AFP, Alpha fetoprotein, Canis lupus [F2Z4Q6]

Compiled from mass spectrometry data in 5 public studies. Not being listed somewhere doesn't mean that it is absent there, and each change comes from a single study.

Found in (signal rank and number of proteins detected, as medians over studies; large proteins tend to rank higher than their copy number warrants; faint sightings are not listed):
  bone [no. 25 of 110 (1 study)]
  cerebrospinal fluid [no. 100 of 1000 (1 study)]
  mammary tumor [no. 730 of 2000 (1 study)]

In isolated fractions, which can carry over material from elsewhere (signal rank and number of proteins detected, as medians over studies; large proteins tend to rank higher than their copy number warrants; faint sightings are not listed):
  distal colon, mucus [no. 3 of 3600 (1 study)]
  duodenum, mucus [no. 5 of 3300 (1 study)]
  proximal colon, mucus [no. 5 of 3200 (1 study)]
  cecum, mucus [no. 5 of 2700 (1 study)]
  jejunum, mucus [no. 8 of 3500 (1 study)]
  ileum, mucus [no. 8 of 3100 (1 study)]
  cerebrospinal fluid, depleted of abundant proteins [no. 130 of 1100 (1 study)]
  cerebrospinal fluid, SEC fraction 5 [no. 150 of 1200 (1 study)]
  cerebrospinal fluid, extracellular vesicles [no. 270 of 1300 (1 study)]

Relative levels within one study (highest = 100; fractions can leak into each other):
  fractions of cerebrospinal fluid: whole 100, depleted of abundant proteins 73, SEC fraction 5 39, extracellular vesicles 21, down to SEC fraction 4 4

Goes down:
  uncomplicated babesiosis vs healthy, in serum of domestic dogs: 1.3-fold (n=18)
  complicated babesiosis vs healthy, in serum of domestic dogs: 1.4-fold (n=14)

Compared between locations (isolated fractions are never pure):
  SEC fraction 3 (EV-enriched) vs intact CSF, in pooled cerebrospinal fluid from dogs: 4.9-fold lower (n=3)